Ubiquitin-associated protein 2a (ubap2a), Danio rerio

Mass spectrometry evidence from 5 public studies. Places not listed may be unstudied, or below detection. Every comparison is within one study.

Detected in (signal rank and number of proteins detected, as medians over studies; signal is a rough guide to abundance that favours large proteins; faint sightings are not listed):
• embryo; rank 850 of 7700 (1 study)
• larval trunk; rank 1900 of 5700 (1 study)
• PAC2 cells; rank 2100 of 6400 (1 study)
• larva; rank 2800 of 6000 (1 study)
• ventricle; rank 2800 of 5000 (1 study)
• atrium; rank 2900 of 5300 (1 study)